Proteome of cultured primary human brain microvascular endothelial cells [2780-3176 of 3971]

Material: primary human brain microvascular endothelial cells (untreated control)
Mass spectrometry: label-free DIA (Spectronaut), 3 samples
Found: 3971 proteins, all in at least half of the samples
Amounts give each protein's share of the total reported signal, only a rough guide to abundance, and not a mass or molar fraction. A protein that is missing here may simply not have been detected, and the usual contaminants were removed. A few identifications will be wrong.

rank,gene,name,share (ppm)
2780,SCOC,Short coiled-coil protein,13
2781,EPHB2,Ephrin type-B receptor 2,13
2782,INPP4A,Inositol polyphosphate-4-phosphatase type I A,13
2783,BAZ1B,Tyrosine-protein kinase BAZ1B,13
2784,SMAP1,Stromal membrane-associated protein 1,13
2785,QSOX2,Sulfhydryl oxidase 2,13
2786,TMA16,Translation machinery-associated protein 16,13
2787,LANCL1,Glutathione S-transferase LANCL1,13
2788,FTH1,Ferritin heavy chain,13
2789,PAFAH1B3,Platelet-activating factor acetylhydrolase IB subunit alpha1,13
2790,FBXO22,F-box only protein 22,13
2791,SNX18,Sorting nexin-18,13
2792,SLC2A1,"Solute carrier family 2, facilitated glucose transporter member 1",13
2793,AXL,Tyrosine-protein kinase receptor UFO,13
2794,ATP6V1H,V-type proton ATPase subunit H,13
2795,COG5,Conserved oligomeric Golgi complex subunit 5,13
2796,RAD21,Double-strand-break repair protein rad21 homolog,13
2797,NLE1,Notchless protein homolog 1,13
2798,MAX,Protein max,13
2799,COX20,"Cytochrome c oxidase assembly protein COX20, mitochondrial",12
2800,MRPL10,Large ribosomal subunit protein uL10m,12
2801,RTCA,RNA 3'-terminal phosphate cyclase,12
2802,UCK2,Uridine-cytidine kinase 2,12
2803,PRKAG1,5'-AMP-activated protein kinase subunit gamma-1,12
2804,SCD5,Stearoyl-CoA desaturase 5,12
2805,PNKP,Bifunctional polynucleotide phosphatase/kinase,12
2806,MRPL1,Large ribosomal subunit protein uL1m,12
2807,POP1,Ribonucleases P/MRP protein subunit POP1,12
2808,CYB5B,Cytochrome b5 type B,12
2809,EIF4G3,Eukaryotic translation initiation factor 4 gamma 3,12
2810,NDUFAF2,NADH dehydrogenase [ubiquinone] 1 alpha subcomplex assembly factor 2,12
2811,SRSF4,Serine/arginine-rich splicing factor 4,12
2812,MAN2A1,Alpha-mannosidase 2,12
2813,ERLIN1,Erlin-1,12
2814,CRLF3,Cytokine receptor-like factor 3,12
2815,TELO2,Telomere length regulation protein TEL2 homolog,12
2816,CHMP4A,Charged multivesicular body protein 4a,12
2817,REPS1,RalBP1-associated Eps domain-containing protein 1,12
2818,GAK,Cyclin-G-associated kinase,12
2819,MOB4,MOB-like protein phocein,12
2820,MPP6,,12
2821,UTP18,U3 small nucleolar RNA-associated protein 18 homolog,12
2822,MTPAP,"Poly(A) RNA polymerase, mitochondrial",12
2823,ALAD,Delta-aminolevulinic acid dehydratase,12
2824,PRRC1,Protein PRRC1,12
2825,CDC42BPA,Serine/threonine-protein kinase MRCK alpha,12
2826,SSFA2,,12
2827,FBXL18,F-box/LRR-repeat protein 18,12
2828,RPAP3,RNA polymerase II-associated protein 3,12
2829,IWS1,Protein IWS1 homolog,12
2830,NUCKS1,Nuclear ubiquitous casein and cyclin-dependent kinase substrate 1,12
2831,MFSD10,Major facilitator superfamily domain-containing protein 10,12
2832,TMEM30A,Cell cycle control protein 50A,12
2833,CTDP1,RNA polymerase II subunit A C-terminal domain phosphatase,12
2834,PIGS,GPI-anchor transamidase component PIGS,12
2835,PTPRJ,Receptor-type tyrosine-protein phosphatase eta,12
2836,CHMP6,Charged multivesicular body protein 6,12
2837,KIF13B,Kinesin-like protein KIF13B,12
2838,RAB5A,Ras-related protein Rab-5A,12
2839,MYO1D,Unconventional myosin-Id,12
2840,GOSR2,Golgi SNAP receptor complex member 2,12
2841,TBC1D5,TBC1 domain family member 5,12
2842,HSF1,Heat shock factor protein 1,12
2843,RABGGTB,Geranylgeranyl transferase type-2 subunit beta,12
2844,VTA1,Vacuolar protein sorting-associated protein VTA1 homolog,12
2845,CRNKL1,Crooked neck-like protein 1,12
2846,LZTFL1,Leucine zipper transcription factor-like protein 1,12
2847,LIN7C,Protein lin-7 homolog C,12
2848,GLMP,Glycosylated lysosomal membrane protein,12
2849,LRRC57,Leucine-rich repeat-containing protein 57,12
2850,PI4KA,Phosphatidylinositol 4-kinase alpha,12
2851,CARHSP1,Calcium-regulated heat-stable protein 1,12
2852,SH3KBP1,SH3 domain-containing kinase-binding protein 1,12
2853,CLCN7,H(+)/Cl(-) exchange transporter 7,12
2854,ANAPC4,Anaphase-promoting complex subunit 4,12
2855,KDELC1,,12
2856,NACC1,Nucleus accumbens-associated protein 1,12
2857,YME1L1,ATP-dependent zinc metalloprotease YME1L1,12
2858,PIP4K2A,Phosphatidylinositol 5-phosphate 4-kinase type-2 alpha,12
2859,TRIO,Triple functional domain protein,12
2860,SH3BGRL2,SH3 domain-binding glutamic acid-rich-like protein 2,12
2861,NIP7,60S ribosome subunit biogenesis protein NIP7 homolog,12
2862,PRPF38A,Pre-mRNA-splicing factor 38A,12
2863,CCDC58,,12
2864,MYH14,Myosin-14,12
2865,HSP90AB4P,Putative heat shock protein HSP 90-beta 4,12
2866,SLC4A7,Sodium bicarbonate cotransporter 3,12
2867,TRIM16,Tripartite motif-containing protein 16,12
2868,MVB12A,Multivesicular body subunit 12A,12
2869,TRIP4,Activating signal cointegrator 1,12
2870,CISD1,CDGSH iron-sulfur domain-containing protein 1,12
2871,CCDC43,Coiled-coil domain-containing protein 43,11
2872,RRAGC,Ras-related GTP-binding protein C,11
2873,GBP2,Guanylate-binding protein 2,11
2874,sept.10,,11
2875,NEDD1,Protein NEDD1,11
2876,SLC4A1AP,Kanadaptin,11
2877,SART3,"Spliceosome associated factor 3, U4/U6 recycling protein",11
2878,ACSL1,Long-chain-fatty-acid--CoA ligase 1,11
2879,GLRX5,"Glutaredoxin-related protein 5, mitochondrial",11
2880,ERCC6,,11
2881,SRPK1,SRSF protein kinase 1,11
2882,LGALS8,Galectin-8,11
2883,TACC3,Transforming acidic coiled-coil-containing protein 3,11
2884,VPS28,Vacuolar protein sorting-associated protein 28 homolog,11
2885,STXBP1,Syntaxin-binding protein 1,11
2886,MAP3K4,Mitogen-activated protein kinase kinase kinase 4,11
2887,RYDEN,,11
2888,BRCC3,Lys-63-specific deubiquitinase BRCC36,11
2889,TACO1,Translational activator of cytochrome c oxidase 1,11
2890,UBXN7,UBX domain-containing protein 7,11
2891,TEX264,Testis-expressed protein 264,11
2892,TMEM126A,Transmembrane protein 126A,11
2893,XPO6,Exportin-6,11
2894,KIF1B,Kinesin-like protein KIF1B,11
2895,SLC7A5,Large neutral amino acids transporter small subunit 1,11
2896,ANAPC7,Anaphase-promoting complex subunit 7,11
2897,MGAT2,"Alpha-1,6-mannosyl-glycoprotein 2-beta-N-acetylglucosaminyltransferase",11
2898,NF2,Merlin,11
2899,MCCC1,"Methylcrotonoyl-CoA carboxylase subunit alpha, mitochondrial",11
2900,VAMP5,Vesicle-associated membrane protein 5,11
2901,CCNB1,G2/mitotic-specific cyclin-B1,11
2902,METTL3,N(6)-adenosine-methyltransferase catalytic subunit METTL3,11
2903,SUMO1,Small ubiquitin-related modifier 1,11
2904,AASS,"Alpha-aminoadipic semialdehyde synthase, mitochondrial",11
2905,ARMC10,Armadillo repeat-containing protein 10,11
2906,ASAP1,"Arf-GAP with SH3 domain, ANK repeat and PH domain-containing protein 1",11
2907,WBP2,WW domain-binding protein 2,11
2908,CISD2,CDGSH iron-sulfur domain-containing protein 2,11
2909,EXOSC10,Exosome complex component 10,11
2910,TRAPPC1,Trafficking protein particle complex subunit 1,11
2911,FN3KRP,Ketosamine-3-kinase,11
2912,GULP1,PTB domain-containing engulfment adapter protein 1,11
2913,HSD17B11,Estradiol 17-beta-dehydrogenase 11,11
2914,NDUFS5,NADH dehydrogenase [ubiquinone] iron-sulfur protein 5,11
2915,HPF1,Histone PARylation factor 1,11
2916,GNB4,Guanine nucleotide-binding protein subunit beta-4,11
2917,CAVIN3,Caveolae-associated protein 3,11
2918,PARVB,Beta-parvin,11
2919,HTRA2,"Serine protease HTRA2, mitochondrial",11
2920,SLC7A1,High affinity cationic amino acid transporter 1,11
2921,SDSL,Serine dehydratase-like,11
2922,VPS37B,Vacuolar protein sorting-associated protein 37B,11
2923,EXOC6B,Exocyst complex component 6B,11
2924,STX3,Syntaxin-3,11
2925,PPP1R10,Serine/threonine-protein phosphatase 1 regulatory subunit 10,11
2926,AGAP3,"Arf-GAP with GTPase, ANK repeat and PH domain-containing protein 3",11
2927,PDE6D,"Retinal rod rhodopsin-sensitive cGMP 3',5'-cyclic phosphodiesterase subunit delta",11
2928,HEXA,Beta-hexosaminidase subunit alpha,11
2929,RNF14,E3 ubiquitin-protein ligase RNF14,11
2930,WASL,Actin nucleation-promoting factor WASL,11
2931,ASCC2,Activating signal cointegrator 1 complex subunit 2,11
2932,BABAM2,BRISC and BRCA1-A complex member 2,10
2933,HNRNPH2,Heterogeneous nuclear ribonucleoprotein H2,10
2934,RBM15,RNA-binding protein 15,10
2935,UQCC2,Ubiquinol-cytochrome c reductase complex assembly factor 2,10
2936,NUDT3,Diphosphoinositol polyphosphate phosphohydrolase 1,10
2937,LLGL1,Lethal(2) giant larvae protein homolog 1,10
2938,MRPS36,,10
2939,SCAF8,SR-related and CTD-associated factor 8,10
2940,DNAJA3,"DnaJ homolog subfamily A member 3, mitochondrial",10
2941,WDR43,WD repeat-containing protein 43,10
2942,C19orf25,UPF0449 protein C19orf25,10
2943,ENY2,Transcription and mRNA export factor ENY2,10
2944,WDR11,WD repeat-containing protein 11,10
2945,CNPY3,Protein canopy homolog 3,10
2946,TOR1B,Torsin-1B,10
2947,UTP6,U3 small nucleolar RNA-associated protein 6 homolog,10
2948,HMBS,Porphobilinogen deaminase,10
2949,DNAJC11,DnaJ homolog subfamily C member 11,10
2950,PAF1,RNA polymerase II-associated factor 1 homolog,10
2951,SELENBP1,Methanethiol oxidase,10
2952,METTL13,eEF1A lysine and N-terminal methyltransferase,10
2953,INTS1,Integrator complex subunit 1,10
2954,PREX1,"Phosphatidylinositol 3,4,5-trisphosphate-dependent Rac exchanger 1 protein",10
2955,NT5C2,Cytosolic purine 5'-nucleotidase,10
2956,sept.08,,10
2957,MAP2K3,Dual specificity mitogen-activated protein kinase kinase 3,10
2958,IPO11,Importin-11,10
2959,PIEZO1,Piezo-type mechanosensitive ion channel component 1,10
2960,B2M,Beta-2-microglobulin,10
2961,EDIL3,EGF-like repeat and discoidin I-like domain-containing protein 3,10
2962,HIP1,Huntingtin-interacting protein 1,10
2963,EIF2D,Eukaryotic translation initiation factor 2D,10
2964,PRKAG2,5'-AMP-activated protein kinase subunit gamma-2,10
2965,SCPEP1,Retinoid-inducible serine carboxypeptidase,10
2966,MEX3A,RNA-binding protein MEX3A,10
2967,MON2,Protein MON2 homolog,10
2968,ARAP3,"Arf-GAP with Rho-GAP domain, ANK repeat and PH domain-containing protein 3",10
2969,SLC16A3,Monocarboxylate transporter 4,10
2970,UBE2Q1,Ubiquitin-conjugating enzyme E2 Q1,10
2971,TIMM23/TIMM23B,Mitochondrial import inner membrane translocase subunit Tim23,10
2972,PBXIP1,Pre-B-cell leukemia transcription factor-interacting protein 1,10
2973,CHST14,Carbohydrate sulfotransferase 14,10
2974,DNAJB12,DnaJ homolog subfamily B member 12,10
2975,BST2,Bone marrow stromal antigen 2,10
2976,THOC6,THO complex subunit 6,10
2977,ANKHD1,Ankyrin repeat and KH domain-containing protein 1,10
2978,ARMC1,Armadillo repeat-containing protein 1,10
2979,ANO10,Anoctamin-10,10
2980,TLDC1,,10
2981,PDCD10,Programmed cell death protein 10,10
2982,GTF2F2,General transcription factor IIF subunit 2,10
2983,MPI,Mannose-6-phosphate isomerase,10
2984,ROMO1,Reactive oxygen species modulator 1,10
2985,C16orf62,,10
2986,MAP3K20,Mitogen-activated protein kinase kinase kinase 20,10
2987,RP2,Protein XRP2,9.9
2988,HPCAL1,Hippocalcin-like protein 1,9.9
2989,NDUFA11,NADH dehydrogenase [ubiquinone] 1 alpha subcomplex subunit 11,9.9
2990,BAP18,,9.9
2991,RBMS2,"RNA-binding motif, single-stranded-interacting protein 2",9.9
2992,AASDHPPT,L-aminoadipate-semialdehyde dehydrogenase-phosphopantetheinyl transferase,9.9
2993,NBAS,NBAS subunit of NRZ tethering complex,9.9
2994,RNF20,E3 ubiquitin-protein ligase BRE1A,9.9
2995,HDAC7,Histone deacetylase 7,9.9
2996,SENP3,Sentrin-specific protease 3,9.8
2997,SRBD1,S1 RNA-binding domain-containing protein 1,9.8
2998,FYCO1,FYVE and coiled-coil domain-containing protein 1,9.8
2999,DIAPH2,Protein diaphanous homolog 2,9.8
3000,NDUFB8,"NADH dehydrogenase [ubiquinone] 1 beta subcomplex subunit 8, mitochondrial",9.8
3001,TMEM106B,Transmembrane protein 106B,9.7
3002,SLC35A4,,9.7
3003,EIPR1,EARP and GARP complex-interacting protein 1,9.7
3004,MTA1,Metastasis-associated protein MTA1,9.7
3005,INPP1,Inositol polyphosphate 1-phosphatase,9.7
3006,DHX16,Pre-mRNA-splicing factor ATP-dependent RNA helicase DHX16,9.7
3007,KIF2A,Kinesin-like protein KIF2A,9.7
3008,SPATS2,Spermatogenesis-associated serine-rich protein 2,9.7
3009,GATAD2A,Transcriptional repressor p66-alpha,9.7
3010,GPN1,GPN-loop GTPase 1,9.7
3011,SCFD2,Sec1 family domain-containing protein 2,9.7
3012,ISOC1,Isochorismatase domain-containing protein 1,9.7
3013,UBE2H,Ubiquitin-conjugating enzyme E2 H,9.6
3014,CWF19L1,CWF19-like protein 1,9.6
3015,CCDC93,Coiled-coil domain-containing protein 93,9.6
3016,CDKN2A,,9.6
3017,LARS2,"Leucine--tRNA ligase, mitochondrial",9.6
3018,ARHGEF10,Rho guanine nucleotide exchange factor 10,9.6
3019,PYCR2,Pyrroline-5-carboxylate reductase 2,9.6
3020,C14orf1,,9.6
3021,AKAP8,A-kinase anchor protein 8,9.6
3022,WNK1,Serine/threonine-protein kinase WNK1,9.6
3023,DIP2B,Disco-interacting protein 2 homolog B,9.6
3024,PTPMT1,Phosphatidylglycerophosphatase and protein-tyrosine phosphatase 1,9.5
3025,MIC13,,9.5
3026,TXNRD2,"Thioredoxin reductase 2, mitochondrial",9.5
3027,ADO,2-aminoethanethiol dioxygenase,9.5
3028,CDC20,Cell division cycle protein 20 homolog,9.5
3029,JUN,Transcription factor Jun,9.5
3030,PSPH,Phosphoserine phosphatase,9.5
3031,PSMG2,Proteasome assembly chaperone 2,9.5
3032,NELFE,Negative elongation factor E,9.5
3033,MAD1L1,Mitotic spindle assembly checkpoint protein MAD1,9.5
3034,KIF4A,Chromosome-associated kinesin KIF4A,9.4
3035,SRR,Serine racemase,9.4
3036,PPOX,Protoporphyrinogen oxidase,9.4
3037,EPN2,Epsin-2,9.4
3038,STIM1,Stromal interaction molecule 1,9.4
3039,RANBP6,Ran-binding protein 6,9.4
3040,GATAD2B,Transcriptional repressor p66-beta,9.4
3041,FECH,"Ferrochelatase, mitochondrial",9.4
3042,COG7,Conserved oligomeric Golgi complex subunit 7,9.4
3043,YTHDC2,3'-5' RNA helicase YTHDC2,9.4
3044,RBFOX2,RNA binding protein fox-1 homolog 2,9.3
3045,GOLPH3L,Golgi phosphoprotein 3-like,9.3
3046,BRD4,Bromodomain-containing protein 4,9.3
3047,VKORC1,Vitamin K epoxide reductase complex subunit 1,9.3
3048,AARS2,"Alanine--tRNA ligase, mitochondrial",9.3
3049,KDM1A,Lysine-specific histone demethylase 1A,9.3
3050,GTF3C3,General transcription factor 3C polypeptide 3,9.3
3051,TMX4,Thioredoxin-related transmembrane protein 4,9.3
3052,AKR1C3,Aldo-keto reductase family 1 member C3,9.2
3053,ACSF2,"Medium-chain acyl-CoA ligase ACSF2, mitochondrial",9.2
3054,RIN1,Ras and Rab interactor 1,9.2
3055,MRPL24,Large ribosomal subunit protein uL24m,9.2
3056,NCAPH,Condensin complex subunit 2,9.2
3057,ZC3HAV1L,Zinc finger CCCH-type antiviral protein 1-like,9.2
3058,HCCS,Holocytochrome c-type synthase,9.2
3059,MOCS2,,9.2
3060,RNMT,mRNA cap guanine-N(7) methyltransferase,9.1
3061,SCYL2,SCY1-like protein 2,9.1
3062,ARMCX3,Armadillo repeat-containing X-linked protein 3,9.1
3063,COG1,Conserved oligomeric Golgi complex subunit 1,9.1
3064,CUX1,,9.1
3065,ZC3H11A,Zinc finger CCCH domain-containing protein 11A,9.1
3066,POLR3C,DNA-directed RNA polymerase III subunit RPC3,9
3067,NEXN,Nexilin,9
3068,AFAP1,Actin filament-associated protein 1,9
3069,KCTD5,BTB/POZ domain-containing protein KCTD5,9
3070,HLA-E,"HLA class I histocompatibility antigen, alpha chain E",9
3071,DPY19L1,Protein C-mannosyl-transferase DPY19L1,9
3072,MX1,Interferon-induced GTP-binding protein Mx1,9
3073,DNASE1L1,Deoxyribonuclease-1-like 1,8.9
3074,TIA1,Cytotoxic granule associated RNA binding protein TIA1,8.9
3075,ERI3,ERI1 exoribonuclease 3,8.9
3076,MRPL15,Large ribosomal subunit protein uL15m,8.9
3077,PREB,Guanine nucleotide-exchange factor SEC12,8.9
3078,FDX1,"Adrenodoxin, mitochondrial",8.9
3079,PCID2,PCI domain-containing protein 2,8.9
3080,HYI,Putative hydroxypyruvate isomerase,8.9
3081,DRG2,Developmentally-regulated GTP-binding protein 2,8.9
3082,RALGAPA2,Ral GTPase-activating protein subunit alpha-2,8.8
3083,ARMC6,Armadillo repeat-containing protein 6,8.8
3084,ALG2,"Alpha-1,3/1,6-mannosyltransferase ALG2",8.8
3085,ATP1B1,Sodium/potassium-transporting ATPase subunit beta-1,8.8
3086,RABL6,Rab-like protein 6,8.8
3087,ATP6V1F,V-type proton ATPase subunit F,8.8
3088,SYNE3,Nesprin-3,8.8
3089,CTSL,Procathepsin L,8.8
3090,MRPL41,Large ribosomal subunit protein mL41,8.8
3091,RHOT1,Mitochondrial Rho GTPase 1,8.7
3092,ATP6AP2,Renin receptor,8.7
3093,CNOT2,CCR4-NOT transcription complex subunit 2,8.7
3094,PURA,Transcriptional activator protein Pur-alpha,8.7
3095,LAMP2,Lysosome-associated membrane glycoprotein 2,8.7
3096,CLIP2,CAP-Gly domain-containing linker protein 2,8.7
3097,VPS11,Vacuolar protein sorting-associated protein 11 homolog,8.7
3098,SLC25A10,Mitochondrial dicarboxylate carrier,8.7
3099,CEPT1,Choline/ethanolaminephosphotransferase 1,8.7
3100,EIF2AK4,eIF-2-alpha kinase GCN2,8.7
3101,PEF1,Peflin,8.7
3102,RAB27A,Ras-related protein Rab-27A,8.7
3103,RAF1,RAF proto-oncogene serine/threonine-protein kinase,8.7
3104,NUMB,Protein numb homolog,8.7
3105,SEH1L,Nucleoporin SEH1,8.7
3106,ERMP1,Endoplasmic reticulum metallopeptidase 1,8.6
3107,LACTB,"Serine beta-lactamase-like protein LACTB, mitochondrial",8.6
3108,WRNIP1,ATPase WRNIP1,8.6
3109,CD99,CD99 antigen,8.6
3110,EXOSC5,Exosome complex component RRP46,8.5
3111,DDB2,DNA damage-binding protein 2,8.5
3112,MRPL58,Large ribosomal subunit protein mL62,8.5
3113,LSM1,U6 snRNA-associated Sm-like protein LSm1,8.5
3114,PPP6R1,Serine/threonine-protein phosphatase 6 regulatory subunit 1,8.5
3115,RRP8,Ribosomal RNA-processing protein 8,8.5
3116,GTF3C4,General transcription factor 3C polypeptide 4,8.5
3117,CFAP20,Cilia- and flagella-associated protein 20,8.4
3118,GMPR,GMP reductase 1,8.4
3119,DEGS1,Sphingolipid delta(4)-desaturase DES1,8.4
3120,TAOK1,Serine/threonine-protein kinase TAO1,8.4
3121,GLIPR2,Golgi-associated plant pathogenesis-related protein 1,8.4
3122,CRELD1,Protein disulfide isomerase CRELD1,8.4
3123,ATXN2,Ataxin-2,8.4
3124,DDX27,Probable ATP-dependent RNA helicase DDX27,8.4
3125,TGFBRAP1,Transforming growth factor-beta receptor-associated protein 1,8.3
3126,VPS53,Vacuolar protein sorting-associated protein 53 homolog,8.3
3127,EEF1E1,Eukaryotic translation elongation factor 1 epsilon-1,8.3
3128,GPX7,Glutathione peroxidase 7,8.3
3129,PRC1,Protein regulator of cytokinesis 1,8.3
3130,PIK3C3,Phosphatidylinositol 3-kinase catalytic subunit type 3,8.3
3131,CBS,Cystathionine beta-synthase,8.3
3132,TRMT6,tRNA (adenine(58)-N(1))-methyltransferase non-catalytic subunit TRM6,8.3
3133,TNS2,Tensin-2,8.2
3134,HSPA13,Heat shock 70 kDa protein 13,8.2
3135,SVIP,Small VCP/p97-interacting protein,8.2
3136,MARK2,Serine/threonine-protein kinase MARK2,8.2
3137,EP300/CREBBP,Histone acetyltransferase p300,8.2
3138,LAMA5,Laminin subunit alpha-5,8.2
3139,EDEM3,ER degradation-enhancing alpha-mannosidase-like protein 3,8.2
3140,TPMT,Thiopurine S-methyltransferase,8.1
3141,RPRD1A,Regulation of nuclear pre-mRNA domain-containing protein 1A,8.1
3142,PEX19,Peroxisomal biogenesis factor 19,8.1
3143,ERLEC1,Endoplasmic reticulum lectin 1,8.1
3144,QRICH1,Transcriptional regulator QRICH1,8.1
3145,BECN1,Beclin-1,8.1
3146,PDCD4,Programmed cell death protein 4,8
3147,RRS1,Ribosome biogenesis regulatory protein homolog,8
3148,TCP11L1,T-complex protein 11-like protein 1,8
3149,CNTNAP1,Contactin-associated protein 1,8
3150,ACAP1,"Arf-GAP with coiled-coil, ANK repeat and PH domain-containing protein 1",8
3151,PRTFDC1,Phosphoribosyltransferase domain-containing protein 1,8
3152,RALGPS2,Ras-specific guanine nucleotide-releasing factor RalGPS2,8
3153,AGPAT5,1-acyl-sn-glycerol-3-phosphate acyltransferase epsilon,8
3154,NOL7,U3 small nucleolar RNA-associated protein NOL7,8
3155,DIAPH3,Protein diaphanous homolog 3,8
3156,SPOUT1,28S rRNA (uridine-N(3))-methyltransferase,7.9
3157,GYG1,Glycogenin-1,7.9
3158,PPIE,Peptidyl-prolyl cis-trans isomerase E,7.9
3159,DDX20,Probable ATP-dependent RNA helicase DDX20,7.9
3160,DIMT1,Dimethyladenosine transferase,7.9
3161,KYAT3,Kynurenine--oxoglutarate transaminase 3,7.9
3162,NMT2,Glycylpeptide N-tetradecanoyltransferase 2,7.9
3163,MFF,Mitochondrial fission factor,7.8
3164,SZRD1,SUZ RNA-binding domain-containing,7.8
3165,SOAT1,Sterol O-acyltransferase 1,7.8
3166,NFU1,"NFU1 iron-sulfur cluster scaffold homolog, mitochondrial",7.8
3167,SLAIN2,SLAIN motif-containing protein 2,7.8
3168,COL8A1,Collagen alpha-1(VIII) chain,7.8
3169,MTMR2,"Phosphatidylinositol-3,5-bisphosphate 3-phosphatase MTMR2",7.8
3170,TSC22D4,TSC22 domain family protein 4,7.8
3171,ATP6V0A1,V-type proton ATPase 116 kDa subunit a 1,7.7
3172,IGFBP4,Insulin-like growth factor-binding protein 4,7.7
3173,XRN1,5'-3' exoribonuclease 1,7.7
3174,TPX2,Targeting protein for Xklp2,7.7
3175,RBM26,RNA-binding protein 26,7.7
3176,UTP4,U3 small nucleolar RNA-associated protein 4 homolog,7.7